== Small ribosomal subunit protein mS39 (Ptcd3) in Mus musculus [Q14C51] (entries 1 to 176 of 353) ==

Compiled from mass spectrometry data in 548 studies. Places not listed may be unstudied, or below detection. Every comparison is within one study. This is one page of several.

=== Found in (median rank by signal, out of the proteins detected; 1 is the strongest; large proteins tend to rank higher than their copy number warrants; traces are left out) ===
- KP-1 cells	rank 180 of 3600 (1 study)
- KPK cells	rank 290 of 3700 (1 study)
- colon epithelium (Mus musculus with Citrobacter rodentium)	rank 560 of 6300 (1 study)
- B16-F10 cells	rank 850 of 7400 (1 study)
- hepatoma cells	rank 1000 of 8600 (1 study)
- N9 microglia	rank 900 of 6300 (1 study)
- NSC-34 cells	rank 970 of 6300 (1 study)
- ML-1 cells	rank 1100 of 7000 (1 study)
- fibroblasts	rank 1000 of 6400 (2 studies, 980 to 1100)
- heart left ventricle	rank 860 of 4200 (5 studies, 690 to 1600)
- LLC cells	rank 980 of 5500 (1 study)
- diaphragm	rank 1100 of 6100 (1 study)
- gastric epithelial cells	rank 910 of 4400 (1 study)
- brown adipose tissue	rank 940 of 4300 (11 studies, middle half 790 to 1200)
- colon epithelial cells	rank 1000 of 4700 (5 studies, 750 to 1700)
- muscle satellite cells	rank 770 of 2700 (1 study)
- intestinal organoids	rank 1000 of 4600 (3 studies, 720 to 1800)
- B16 cells	rank 1100 of 5600 (1 study)
- adipose tissue	rank 1200 of 6500 (1 study)
- lymph node T cells	rank 1300 of 7000 (1 study)
- hepatocytes	rank 1100 of 4900 (4 studies, 650 to 2200)
- immortalized macrophages	rank 1200 of 4900 (1 study)
- Y1 cells	rank 980 of 3400 (1 study)
- cardiomyocytes	rank 660 of 1600 (4 studies, 510 to 1000)
- dorsal root ganglion	rank 1500 of 7900 (3 studies, 770 to 3400)
- cortical cultures	rank 1100 of 4200 (1 study)
- LM3 cells	rank 1300 of 5800 (1 study)
- activated CD4+ T cells	rank 1200 of 4600 (2 studies, 1000 to 1400)
- pancreatic epithelial cells	rank 1300 of 5400 (1 study)
- IMG microglial cells	rank 1600 of 7700 (2 studies, 1500 to 1700)
- intestinal epithelial cells	rank 1600 of 7300 (1 study)
- fetal liver HSPCs	rank 1200 of 3800 (1 study)
- Neuro-2a cells	rank 1600 of 6900 (3 studies, 1000 to 1900)
- J774A.1 cells	rank 1500 of 5900 (1 study)
- immortalized bone marrow-derived macrophages	rank 1400 of 5100 (3 studies, 1300 to 2800)
- cortical cultures (Mus musculus with Human alphaherpesvirus 1)	rank 1300 of 4100 (1 study)
- iKras PDAC cells	rank 1400 of 5100 (1 study)
- heart	rank 1200 of 3800 (30 studies, middle half 1100 to 1600)
- right ventricle	rank 1400 of 4800 (4 studies, 1100 to 1900)
- primary myoblasts	rank 1400 of 5000 (2 studies, 1100 to 1800)
- MH22a cells	rank 1600 of 6300 (1 study)
- kidney tubules	rank 1600 of 6100 (2 studies)
- soleus muscle	rank 1400 of 4800 (5 studies, 890 to 2000)
- gastruloids	rank 1500 of 5000 (1 study)
- kidney	rank 1500 of 5100 (25 studies, middle half 1300 to 1800)
- embryonic stem cells	rank 1500 of 5000 (25 studies, middle half 1300 to 1800)
- skeletal muscle fibers	rank 890 of 1800 (1 study)
- somites	rank 1800 of 7500 (1 study)
- heart infarct border zone	rank 1100 of 2900 (1 study)
- Th17 cells	rank 1400 of 4600 (2 studies, 1100 to 1800)
- astrocytes	rank 1800 of 6800 (2 studies, 1500 to 2000)
- muscle	rank 1300 of 3500 (1 study)
- left ventricle	rank 1500 of 4700 (6 studies, 1100 to 1900)
- pre-B cells	rank 1200 of 3100 (1 study)
- anterior presomitic mesoderm	rank 1900 of 7500 (1 study)
- embryo	rank 1700 of 5700 (1 study)
- Th2 cells	rank 1900 of 7200 (2 studies, 1700 to 2100)
- cortical astrocytes	rank 1800 of 6500 (1 study)
- embryo head	rank 1900 of 7400 (1 study)
- E0771 cells	rank 1800 of 6000 (1 study)
- blood progenitor cells	rank 2100 of 8300 (1 study)
- primary neurons	rank 2200 of 9200 (1 study)
- head	rank 1700 of 5800 (1 study)
- BMA3.1A7 cells	rank 1700 of 5500 (1 study)
- cardiac outflow tract	rank 1800 of 6200 (1 study)
- NIH-3T3 cells	rank 1700 of 5300 (6 studies, 1300 to 3600)
- small intestine epithelium	rank 1500 of 4200 (2 studies, 1400 to 1600)
- blastocyst	rank 1500 of 4400 (3 studies, 1400 to 2300)
- RAW264.7 cells	rank 1700 of 5300 (3 studies, 1200 to 1900)
- spinal cord neural stem cells	rank 1700 of 5400 (1 study)
- thymus	rank 2100 of 7800 (3 studies, 1600 to 2300)
- osteoclasts	rank 1400 of 3400 (1 study)
- liver	rank 1700 of 5100 (77 studies, middle half 1400 to 2000)
- activated B cells	rank 2200 of 7800 (2 studies, 1800 to 2600)
- mini-oocytes	rank 1900 of 6000 (1 study)
- reprogrammed hepatocytes	rank 1500 of 3800 (1 study)
- gastrocnemius muscle	rank 1600 of 4100 (3 studies, 1400 to 2800)
- neuroblastoma tumor	rank 2300 of 8200 (2 studies, 2000 to 2500)
- oocytes	rank 1700 of 4700 (2 studies, 1500 to 2000)
- thalamus	rank 2300 of 8800 (1 study)
- hematopoietic progenitor cells	rank 2000 of 6600 (1 study)
- granulosa cells	rank 1400 of 3200 (1 study)
- spermatogonia	rank 2000 of 5900 (2 studies, 1900 to 2000)
- distal colon	rank 2000 of 6000 (1 study)
- ileum	rank 2000 of 6100 (1 study)
- primary hepatocytes	rank 1800 of 4900 (2 studies, 1500 to 2000)
- mIMCD-3 cells	rank 1900 of 5100 (2 studies, 1800 to 1900)
- MEF cells	rank 1900 of 5100 (1 study)
- proximal colon	rank 2000 of 5900 (1 study)
- cortical neurons (Mus musculus with West Nile virus)	rank 1800 of 4800 (1 study)
- cytotoxic T cells	rank 2100 of 6600 (5 studies, 1500 to 2800)
- hippocampal neurons	rank 2300 of 7300 (2 studies, 1400 to 3100)
- Pfa1 cells	rank 1700 of 4100 (1 study)
- cortical neurons	rank 2000 of 5500 (5 studies, 1300 to 2400)
- BV-2 cells	rank 2100 of 6100 (4 studies, 1500 to 2400)
- mixed forebrain culture	rank 1500 of 3300 (1 study)
- activated splenocytes	rank 1900 of 5000 (1 study)
- C2C12 myotubes	rank 2000 of 5300 (2 studies, 1500 to 2400)
- left atrium	rank 1900 of 5300 (2 studies, 1700 to 2200)
- Pfa1 embryonic fibroblasts	rank 1400 of 2800 (1 study)
- T cells	rank 2100 of 6100 (3 studies, 1800 to 2700)
- CD8+ T cells	rank 2200 of 6800 (10 studies, middle half 1600 to 2500)
- posterior presomitic mesoderm	rank 2300 of 7400 (1 study)
- pancreatic cancer organoids	rank 2000 of 5100 (1 study)
- tibialis anterior muscle	rank 1500 of 3000 (1 study)
- Hoxb8-FL cells	rank 1400 of 2600 (1 study)
- neural stem cells	rank 1600 of 3600 (4 studies, 900 to 2300)
- spermatocytes	rank 2300 of 7000 (1 study)
- prefrontal cortex	rank 2200 of 6200 (3 studies, 1800 to 3800)
- C2C12 cells	rank 2200 of 6100 (2 studies, 1800 to 2600)
- spleen B cells	rank 2200 of 5900 (2 studies, 2100 to 2200)
- intestinal crypts	rank 1700 of 3800 (2 studies, 1500 to 2000)
- macrophages	rank 2100 of 5500 (2 studies)
- podocytes	rank 2400 of 7400 (1 study)
- bEnd.3 cells	rank 2100 of 5300 (2 studies, 1900 to 2200)
- right atrium	rank 2100 of 5500 (2 studies, 1900 to 2300)
- colon	rank 1900 of 4400 (8 studies, middle half 1700 to 2400)
- skeletal muscle	rank 1800 of 3800 (9 studies, middle half 1300 to 2100)
- preCFU-E bone marrow progenitors	rank 1900 of 4400 (1 study)
- embryonic fibroblasts	rank 2200 of 5900 (22 studies, middle half 1800 to 2600)
- bone marrow pro/pre-B cells	rank 1900 of 4200 (1 study)
- small intestine	rank 2300 of 6000 (2 studies, 2000 to 2600)
- retinal progenitor cells	rank 2000 of 4700 (1 study)
- T-cell blasts	rank 1900 of 4100 (1 study)
- nucleus accumbens	rank 2200 of 5400 (1 study)
- lymph node fibroblastic reticular cells	rank 1600 of 2800 (1 study)
- B cells	rank 2500 of 6800 (2 studies, 1900 to 3100)
- cecum	rank 2000 of 4200 (1 study)
- cerebral cortex	rank 2500 of 6800 (7 studies, 1800 to 4400)
- CLU177 cells	rank 2000 of 4100 (1 study)
- Ba/F3 cells	rank 2200 of 5300 (2 studies, 2200 to 2300)
- tenocytes	rank 2400 of 6200 (1 study)
- jejunum	rank 2300 of 5400 (3 studies, 1700 to 3000)
- spinal cord stem cell cultures	rank 2200 of 4900 (1 study)
- Hoxb8 progenitor cells	rank 2200 of 4800 (1 study)
- colon (Mus musculus with Citrobacter rodentium)	rank 2100 of 4700 (1 study)
- cancer-associated fibroblasts	rank 2300 of 5500 (1 study)
- lung fibroblasts	rank 2700 of 7100 (1 study)
- glomeruli	rank 3100 of 9700 (1 study)
- forebrain	rank 2800 of 7600 (1 study)
- visceral adipose tissue	rank 3000 of 8700 (1 study)
- kidney medullary cells	rank 2100 of 4200 (1 study)
- Hepa 1-6 cells	rank 2500 of 6100 (2 studies, 2100 to 3000)
- AML cells	rank 2400 of 5600 (1 study)
- brain	rank 2500 of 6000 (27 studies, middle half 2000 to 3300)
- pluripotent stem cells	rank 2700 of 7000 (1 study)
- striatum	rank 2600 of 6100 (6 studies, 1800 to 3900)
- RAW264.7 cells (Mus musculus with Streptococcus suis)	rank 1700 of 2800 (1 study)
- preosteoclasts	rank 2500 of 5600 (1 study)
- ovary	rank 2800 of 6900 (2 studies)
- pancreatic islets	rank 3100 of 8500 (2 studies, 2900 to 3300)
- subcutaneous adipose tissue	rank 2700 of 6200 (2 studies, 2600 to 2700)
- rectus femoris muscle	rank 1700 of 2700 (1 study)
- CGR8 cells	rank 2600 of 6000 (1 study)
- round spermatids	rank 2600 of 6100 (2 studies, 2400 to 2900)
- kidney glomerulus	rank 3200 of 8800 (1 study)
- liver-recruited macrophages	rank 2300 of 4600 (1 study)
- sciatic nerve	rank 2900 of 7100 (2 studies, 1200 to 4600)
- AML12 cells	rank 2200 of 4100 (3 studies, 1700 to 2200)
- stomach	rank 3000 of 7700 (3 studies, 2400 to 3300)
- glomerulus	rank 2200 of 4100 (2 studies, 2000 to 2500)
- pancreas	rank 3000 of 7400 (2 studies, 2600 to 3400)
- intestine	rank 3100 of 7800 (2 studies, 2700 to 3400)
- gonadal white adipocytes	rank 3100 of 7600 (1 study)
- olfactory bulb	rank 1800 of 2800 (1 study)
- quadriceps muscle	rank 2300 of 4200 (2 studies, 2000 to 2700)
- naive CD8+ T cells	rank 2400 of 4300 (1 study)
- NCU10K cells	rank 2200 of 3600 (1 study)
- alveolar macrophages	rank 2300 of 4000 (1 study)
- preMegE bone marrow progenitors	rank 2400 of 4200 (1 study)
- large intestine	rank 3100 of 7300 (1 study)
- back skin	rank 2200 of 3600 (1 study)
- testis	rank 3000 of 6600 (6 studies, 1800 to 4100)
- bone marrow inflammatory monocytes	rank 3000 of 6700 (1 study)
- CD4+ T cells	rank 3100 of 7100 (7 studies, 1700 to 4700)
- hippocampus	rank 2800 of 5600 (16 studies, middle half 2600 to 3000)